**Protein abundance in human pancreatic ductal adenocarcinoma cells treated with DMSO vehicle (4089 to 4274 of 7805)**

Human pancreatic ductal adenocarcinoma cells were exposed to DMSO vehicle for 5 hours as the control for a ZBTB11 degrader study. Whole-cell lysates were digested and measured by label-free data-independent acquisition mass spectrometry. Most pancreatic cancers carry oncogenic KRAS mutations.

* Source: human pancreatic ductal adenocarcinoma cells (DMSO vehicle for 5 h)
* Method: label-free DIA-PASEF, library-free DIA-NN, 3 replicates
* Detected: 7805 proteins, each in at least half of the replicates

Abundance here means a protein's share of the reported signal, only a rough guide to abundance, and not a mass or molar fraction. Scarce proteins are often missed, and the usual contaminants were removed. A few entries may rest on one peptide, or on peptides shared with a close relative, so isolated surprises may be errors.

| Rank | Gene | Accession | Protein | Amount (ppm) |
| --- | --- | --- | --- | --- |
| 4089 | MRPL33 | O75394 | Large ribosomal subunit protein bL33m | 20 |
| 4090 | TSPYL2 | Q9H2G4 | Testis-specific Y-encoded-like protein 2 | 20 |
| 4091 | LENG8 | Q96PV6 | Leukocyte receptor cluster member 8 | 20 |
| 4092 | TYW5 | A2RUC4 | tRNA wybutosine-synthesizing protein 5 | 20 |
| 4093 | PFDN5 | Q99471 | Prefoldin subunit 5 | 20 |
| 4094 | DNPH1 | O43598 | 5-hydroxymethyl-dUMP N-hydrolase | 20 |
| 4095 | SH3GLB2 | Q9NR46 | Endophilin-B2 | 20 |
| 4096 | TACC3 | Q9Y6A5 | Transforming acidic coiled-coil-containing protein 3 | 20 |
| 4097 | PTCD2 | Q8WV60 | Pentatricopeptide repeat-containing protein 2, mitochondrial | 20 |
| 4098 | NUBP1 | P53384 | Cytosolic Fe-S cluster assembly factor NUBP1 | 20 |
| 4099 | XRN1 | Q8IZH2 | 5'-3' exoribonuclease 1 | 20 |
| 4100 | UCKL1 | Q9NWZ5 | Uridine-cytidine kinase-like 1 | 20 |
| 4101 | UNK | Q9C0B0 | RING finger protein unkempt homolog | 20 |
| 4102 | EIF1AD | Q8N9N8 | Probable RNA-binding protein EIF1AD | 20 |
| 4103 | ZFYVE16 | Q7Z3T8 | Zinc finger FYVE domain-containing protein 16 | 20 |
| 4104 | SPRYD4 | Q8WW59 | SPRY domain-containing protein 4 | 20 |
| 4105 | SPAG5 | Q96R06 | Sperm-associated antigen 5 | 20 |
| 4106 | ITSN2 | Q9NZM3 | Intersectin-2 | 20 |
| 4107 | CENPF | P49454 | Centromere protein F | 20 |
| 4108 | SERF2 | P84101 | Small EDRK-rich factor 2 | 20 |
| 4109 | BOD1L1 | Q8NFC6 | Biorientation of chromosomes in cell division protein 1-like 1 | 20 |
| 4110 | LENG1 | Q96BZ8 | Leukocyte receptor cluster member 1 | 20 |
| 4111 | CYBRD1 | Q53TN4 | Plasma membrane ascorbate-dependent reductase CYBRD1 | 20 |
| 4112 | CARMIL2 | Q6F5E8 | Capping protein, Arp2/3 and myosin-I linker protein 2 | 20 |
| 4113 | SSBP4 | Q9BWG4 | Single-stranded DNA-binding protein 4 | 20 |
| 4114 | LRRC57 | Q8N9N7 | Leucine-rich repeat-containing protein 57 | 20 |
| 4115 | GTF2H1 | P32780 | General transcription factor IIH subunit 1 | 20 |
| 4116 | RSRC2 | Q7L4I2 | Arginine/serine-rich coiled-coil protein 2 | 20 |
| 4117 | CENPB | P07199 | Major centromere autoantigen B | 20 |
| 4118 | TEX2 | Q8IWB9 | Testis-expressed protein 2 | 20 |
| 4119 | SYF2 | O95926 | Pre-mRNA-splicing factor SYF2 | 20 |
| 4120 | SYNRG | Q9UMZ2 | Synergin gamma | 20 |
| 4121 | PHKA1 | P46020 | Phosphorylase b kinase regulatory subunit alpha, skeletal muscle isoform | 20 |
| 4122 | MED14 | O60244 | Mediator of RNA polymerase II transcription subunit 14 | 20 |
| 4123 | NEMP1 | O14524 | Nuclear envelope integral membrane protein 1 | 20 |
| 4124 | RAB1C | Q92928 | Putative Ras-related protein Rab-1C | 20 |
| 4125 | ZFC3H1 | O60293 | Zinc finger C3H1 domain-containing protein | 20 |
| 4126 | ANKLE2 | Q86XL3 | Ankyrin repeat and LEM domain-containing protein 2 | 20 |
| 4127 | LONP2 | Q86WA8 | Lon protease homolog 2, peroxisomal | 19 |
| 4128 | NRM | Q8IXM6 | Nurim | 19 |
| 4129 | ULBP2 | Q9BZM5 | UL16-binding protein 2 | 19 |
| 4130 | KATNA1 | O75449 | Katanin p60 ATPase-containing subunit A1 | 19 |
| 4131 | CHMP3 | Q9Y3E7 | Charged multivesicular body protein 3 | 19 |
| 4132 | TNFAIP2 | Q03169 | Tumor necrosis factor alpha-induced protein 2 | 19 |
| 4133 | STAT5B | P51692 | Signal transducer and activator of transcription 5B | 19 |
| 4134 | FAM169A | Q9Y6X4 | Soluble lamin-associated protein of 75 kDa | 19 |
| 4135 | TRIP11 | Q15643 | Thyroid receptor-interacting protein 11 | 19 |
| 4136 | PPT2 | Q9UMR5 | Lysosomal thioesterase PPT2 | 19 |
| 4137 | CENPC | Q03188 | Centromere protein C | 19 |
| 4138 | NR2C2AP | Q86WQ0 | Nuclear receptor 2C2-associated protein | 19 |
| 4139 | ALAD | P13716 | Delta-aminolevulinic acid dehydratase | 19 |
| 4140 | TYSND1 | Q2T9J0 | Peroxisomal leader peptide-processing protease | 19 |
| 4141 | PUM2 | Q8TB72 | Pumilio homolog 2 | 19 |
| 4142 | ZC3HAV1L | Q96H79 | Zinc finger CCCH-type antiviral protein 1-like | 19 |
| 4143 | GINS4 | Q9BRT9 | DNA replication complex GINS protein SLD5 | 19 |
| 4144 | RNGTT | O60942 | mRNA-capping enzyme | 19 |
| 4145 | PIP4K2B | P78356 | Phosphatidylinositol 5-phosphate 4-kinase type-2 beta | 19 |
| 4146 | RCE1 | Q9Y256 | CAAX prenyl protease 2 | 19 |
| 4147 | PHF2 | O75151 | Lysine-specific demethylase PHF2 | 19 |
| 4148 | KATNB1 | Q9BVA0 | Katanin p80 WD40 repeat-containing subunit B1 | 19 |
| 4149 | IPO13 | O94829 | Importin-13 | 19 |
| 4150 | IMPA2 | O14732 | Inositol monophosphatase 2 | 19 |
| 4151 | SDHAF2 | Q9NX18 | Succinate dehydrogenase assembly factor 2, mitochondrial | 19 |
| 4152 | THADA | Q6YHU6 | tRNA (32-2'-O)-methyltransferase regulator THADA | 19 |
| 4153 | LRRC41 | Q15345 | Leucine-rich repeat-containing protein 41 | 19 |
| 4154 | MICU2 | Q8IYU8 | Calcium uptake protein 2, mitochondrial | 19 |
| 4155 | RPP25L | Q8N5L8 | Ribonuclease P protein subunit p25-like protein | 19 |
| 4156 | SNF8 | Q96H20 | Vacuolar-sorting protein SNF8 | 19 |
| 4157 | JUND | P17535 | Transcription factor JunD | 19 |
| 4158 | USP16 | Q9Y5T5 | Ubiquitin carboxyl-terminal hydrolase 16 | 19 |
| 4159 | TMLHE | Q9NVH6 | Trimethyllysine dioxygenase, mitochondrial | 19 |
| 4160 | FBXO6 | Q9NRD1 | F-box only protein 6 | 19 |
| 4161 | CFDP1 | Q9UEE9 | Craniofacial development protein 1 | 19 |
| 4162 | ELL | P55199 | RNA polymerase II elongation factor ELL | 19 |
| 4163 | SOS1 | Q07889 | Son of sevenless homolog 1 | 19 |
| 4164 | COL2A1 | P02458 | Collagen alpha-1(II) chain | 19 |
| 4165 | FAM76B | Q5HYJ3 | Protein FAM76B | 19 |
| 4166 | ST6GALNAC4 | Q9H4F1 | Alpha-N-acetyl-neuraminyl-2,3-beta-galactosyl-1,3-N-acetyl-galactosaminide alpha-2,6-sialyltransferase | 19 |
| 4167 | VPS11 | Q9H270 | Vacuolar protein sorting-associated protein 11 homolog | 19 |
| 4168 | AMDHD2 | Q9Y303 | N-acetylglucosamine-6-phosphate deacetylase | 19 |
| 4169 | EPHB4 | P54760 | Ephrin type-B receptor 4 | 19 |
| 4170 | CCDC102A | Q96A19 | Coiled-coil domain-containing protein 102A | 19 |
| 4171 | RAD18 | Q9NS91 | E3 ubiquitin-protein ligase RAD18 | 19 |
| 4172 | HERC2 | O95714 | E3 ubiquitin-protein ligase HERC2 | 19 |
| 4173 | POLE4 | Q9NR33 | DNA polymerase epsilon subunit 4 | 19 |
| 4174 | ASF1A | Q9Y294 | Histone chaperone ASF1A | 19 |
| 4175 | PALLD | Q8WX93 | Palladin | 19 |
| 4176 | EHBP1 | Q8NDI1 | EH domain-binding protein 1 | 19 |
| 4177 | FRYL | O94915 | Protein furry homolog-like | 19 |
| 4178 | YAE1 | Q9NRH1 | Protein YAE1 homolog | 19 |
| 4179 | ACBD5 | Q5T8D3 | Acyl-CoA-binding domain-containing protein 5 | 19 |
| 4180 | XPO6 | Q96QU8 | Exportin-6 | 19 |
| 4181 | HOXB8 | P17481 | Homeobox protein Hox-B8 | 19 |
| 4182 | RCN2 | Q14257 | Reticulocalbin-2 | 19 |
| 4183 | GOLM1 | Q8NBJ4 | Golgi membrane protein 1 | 19 |
| 4184 | CCDC9B | Q6ZUT6 | Coiled-coil domain-containing protein 9B | 19 |
| 4185 | LRRC8E | Q6NSJ5 | Volume-regulated anion channel subunit LRRC8E | 19 |
| 4186 | NECAP1 | Q8NC96 | Adaptin ear-binding coat-associated protein 1 | 19 |
| 4187 | CHCHD6 | Q9BRQ6 | MICOS complex subunit MIC25 | 19 |
| 4188 | ACD | Q96AP0 | Adrenocortical dysplasia protein homolog | 19 |
| 4189 | CXXC1 | Q9P0U4 | CXXC-type zinc finger protein 1 | 19 |
| 4190 | BRD8 | Q9H0E9 | Bromodomain-containing protein 8 | 19 |
| 4191 | DNM1 | Q05193 | Dynamin-1 | 19 |
| 4192 | LUZP1 | Q86V48 | Leucine zipper protein 1 | 19 |
| 4193 | SELENOO | Q9BVL4 | Protein adenylyltransferase SelO, mitochondrial | 19 |
| 4194 | MTRR | Q9UBK8 | Methionine synthase reductase | 19 |
| 4195 | TMEM41A | Q96HV5 | Transmembrane protein 41A | 19 |
| 4196 | TBC1D2B | Q9UPU7 | TBC1 domain family member 2B | 19 |
| 4197 | KDM5A | P29375 | Lysine-specific demethylase 5A | 19 |
| 4198 | SEPTIN6 | Q14141 | Septin-6 | 19 |
| 4199 | PPOX | P50336 | Protoporphyrinogen oxidase | 19 |
| 4200 | EGFL7 | Q9UHF1 | Epidermal growth factor-like protein 7 | 19 |
| 4201 | PDXP | Q96GD0 | Chronophin | 19 |
| 4202 | MTPAP | Q9NVV4 | Poly(A) RNA polymerase, mitochondrial | 19 |
| 4203 | TMEM65 | Q6PI78 | Transmembrane protein 65 | 19 |
| 4204 | TXN2 | Q99757 | Thioredoxin, mitochondrial | 19 |
| 4205 | SLC44A2 | Q8IWA5 | Choline transporter-like protein 2 | 19 |
| 4206 | SP1 | P08047 | Transcription factor Sp1 | 19 |
| 4207 | MTMR6 | Q9Y217 | Phosphatidylinositol-3,5-bisphosphate 3-phosphatase MTMR6 | 19 |
| 4208 | SMARCAD1 | Q9H4L7 | SWI/SNF-related matrix-associated actin-dependent regulator of chromatin subfamily A containing DEAD/H box 1 | 19 |
| 4209 | KIF20A | O95235 | Kinesin-like protein KIF20A | 19 |
| 4210 | SPECC1L | Q69YQ0 | Cytospin-A | 19 |
| 4211 | PON2 | Q15165 | Serum paraoxonase/arylesterase 2 | 19 |
| 4212 | SHTN1 | A0MZ66 | Shootin-1 | 19 |
| 4213 | RPP40 | O75818 | Ribonuclease P protein subunit p40 | 19 |
| 4214 | PDSS2 | Q86YH6 | All trans-polyprenyl-diphosphate synthase PDSS2 | 19 |
| 4215 | YJU2 | Q9BW85 | Splicing factor YJU2 | 19 |
| 4216 | F11R | Q9Y624 | Junctional adhesion molecule A | 19 |
| 4217 | P4HA2 | O15460 | Prolyl 4-hydroxylase subunit alpha-2 | 19 |
| 4218 | ARFIP2 | P53365 | Arfaptin-2 | 19 |
| 4219 | DNMBP | Q6XZF7 | Dynamin-binding protein | 19 |
| 4220 | DICER1 | Q9UPY3 | Endoribonuclease Dicer | 19 |
| 4221 | PSME3IP1 | Q9GZU8 | PSME3-interacting protein | 19 |
| 4222 | INTS5 | Q6P9B9 | Integrator complex subunit 5 | 19 |
| 4223 | MTFP1 | Q9UDX5 | Mitochondrial fission process protein 1 | 19 |
| 4224 | LGALS12 | Q96DT0 | Galectin-12 | 19 |
| 4225 | TRIM11 | Q96F44 | E3 ubiquitin-protein ligase TRIM11 | 19 |
| 4226 | ZNF830 | Q96NB3 | Zinc finger protein 830 | 19 |
| 4227 | C5orf22 | Q49AR2 | UPF0489 protein C5orf22 | 19 |
| 4228 | NUB1 | Q9Y5A7 | NEDD8 ultimate buster 1 | 19 |
| 4229 | TMEM14C | Q9P0S9 | Transmembrane protein 14C | 19 |
| 4230 | CANT1 | Q8WVQ1 | Soluble calcium-activated nucleotidase 1 | 19 |
| 4231 | ZBTB21 | Q9ULJ3 | Zinc finger and BTB domain-containing protein 21 | 19 |
| 4232 | IRF3 | Q14653 | Interferon regulatory factor 3 | 19 |
| 4233 | VPS28 | Q9UK41 | Vacuolar protein sorting-associated protein 28 homolog | 19 |
| 4234 | PHRF1 | Q9P1Y6 | PHD and RING finger domain-containing protein 1 | 19 |
| 4235 | RAMAC | Q9BTL3 | RNA guanine-N7 methyltransferase activating subunit | 19 |
| 4236 | KHDC4 | Q7Z7F0 | KH homology domain-containing protein 4 | 19 |
| 4237 | SPTY2D1 | Q68D10 | Protein SPT2 homolog | 19 |
| 4238 | PTTG1/PTTG2 | O95997 | Securin | 19 |
| 4239 | CAMSAP1 | Q5T5Y3 | Calmodulin-regulated spectrin-associated protein 1 | 19 |
| 4240 | KDM1B | Q8NB78 | Lysine-specific histone demethylase 2 | 19 |
| 4241 | NUP37 | Q8NFH4 | Nucleoporin Nup37 | 19 |
| 4242 | SCAMP2 | O15127 | Secretory carrier-associated membrane protein 2 | 19 |
| 4243 | PHF6 | Q8IWS0 | PHD finger protein 6 | 19 |
| 4244 | KLHDC4 | Q8TBB5 | Kelch domain-containing protein 4 | 19 |
| 4245 | TM9SF1 | O15321 | Transmembrane 9 superfamily member 1 | 19 |
| 4246 | PXDC1 | Q5TGL8 | PX domain-containing protein 1 | 19 |
| 4247 | CHTF18 | Q8WVB6 | Chromosome transmission fidelity protein 18 homolog | 19 |
| 4248 | TMEM87A | Q8NBN3 | Transmembrane protein 87A | 19 |
| 4249 | MTR | Q99707 | Methionine synthase | 19 |
| 4250 | CBX8 | Q9HC52 | Chromobox protein homolog 8 | 19 |
| 4251 | GPSM1 | Q86YR5 | G-protein-signaling modulator 1 | 19 |
| 4252 | ZFP36L1 | Q07352 | mRNA decay activator protein ZFP36L1 | 19 |
| 4253 | REPIN1 | Q9BWE0 | DNA-binding protein REPIN1 | 19 |
| 4254 | SAP130 | Q9H0E3 | Histone deacetylase complex subunit SAP130 | 19 |
| 4255 | CDK19 | Q9BWU1 | Cyclin-dependent kinase 19 | 18 |
| 4256 | COQ8B | Q96D53 | Atypical kinase COQ8B, mitochondrial | 18 |
| 4257 | RPE | Q96AT9 | Ribulose-phosphate 3-epimerase | 18 |
| 4258 | MRPS5 | P82675 | Small ribosomal subunit protein uS5m | 18 |
| 4259 | RNF123 | Q5XPI4 | E3 ubiquitin-protein ligase RNF123 | 18 |
| 4260 | CCNH | P51946 | Cyclin-H | 18 |
| 4261 | EEF2K | O00418 | Eukaryotic elongation factor 2 kinase | 18 |
| 4262 | PRTFDC1 | Q9NRG1 | Phosphoribosyltransferase domain-containing protein 1 | 18 |
| 4263 | LACTB | P83111 | Serine beta-lactamase-like protein LACTB, mitochondrial | 18 |
| 4264 | PRKAR1B | P31321 | cAMP-dependent protein kinase type I-beta regulatory subunit | 18 |
| 4265 | CYLD | Q9NQC7 | Ubiquitin carboxyl-terminal hydrolase CYLD | 18 |
| 4266 | RAB11FIP1 | Q6WKZ4 | Rab11 family-interacting protein 1 | 18 |
| 4267 | ITPR2 | Q14571 | Inositol 1,4,5-trisphosphate-gated calcium channel ITPR2 | 18 |
| 4268 | SMARCD2 | Q92925 | SWI/SNF-related matrix-associated actin-dependent regulator of chromatin subfamily D member 2 | 18 |
| 4269 | RAB8B | Q92930 | Ras-related protein Rab-8B | 18 |
| 4270 | NDFIP1 | Q9BT67 | NEDD4 family-interacting protein 1 | 18 |
| 4271 | ACTR6 | Q9GZN1 | Actin-related protein 6 | 18 |
| 4272 | GTF2A2 | P52657 | Transcription initiation factor IIA subunit 2 | 18 |
| 4273 | INTS9 | Q9NV88 | Integrator complex subunit 9 | 18 |
| 4274 | SCPEP1 | Q9HB40 | Retinoid-inducible serine carboxypeptidase | 18 |